## pqqF (Coenzyme PQQ synthesis protein F), Pseudomonas aeruginosa

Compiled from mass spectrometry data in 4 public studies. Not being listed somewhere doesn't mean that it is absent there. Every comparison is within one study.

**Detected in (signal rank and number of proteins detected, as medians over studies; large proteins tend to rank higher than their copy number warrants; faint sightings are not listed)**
cultured cells  rank 2400 of 3800 (3 studies, 1600 to 2800)

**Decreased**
Pseudomonas aeruginosa cultured in LB medium to early stationary phase; oxaborole-resistant mutant 5 vs wild type: 1.6× (n=4)
Pseudomonas aeruginosa cultured in LB medium to early stationary phase; oxaborole-resistant mutant 10 vs wild type: 1.6× (n=4)
Pseudomonas aeruginosa UCBPP-PA14 cells in MOPS minimal medium; 24 h carbon starvation (after nitrogen starvation) vs 48 h nitrogen starvation: quantified only in Nitrogen starved (n=4)